Title: Homo sapiens ETV1 (ETS translocation variant 1) [P50549]

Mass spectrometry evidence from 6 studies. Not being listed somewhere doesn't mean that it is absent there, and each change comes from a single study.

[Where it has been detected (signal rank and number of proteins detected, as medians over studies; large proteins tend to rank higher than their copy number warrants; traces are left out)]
- trophectoderm-like cells — rank 4800 of 8600 (1 study)

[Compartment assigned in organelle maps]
- nucleus — NCI-H727 cells

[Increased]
- human JMSU1 bladder cancer cells | erdafitinib-resistant vs parental | quantified only in resistant (n=3)
- human MIA PaCa-2 pancreatic cancer cells | JPH203 vs untreated | 1.3× (n=3)
- human MiaPaCa-2 pancreatic cancer cells | WEHI-092 (10 µM, 24 h) vs DMSO | 2.9× (n=5)

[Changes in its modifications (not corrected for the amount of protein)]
- S94 phosphorylation (P50549): human cardiac myocytes (HCM) in culture | 10% serum (10 min) vs untreated | 2.2× lower (n=4)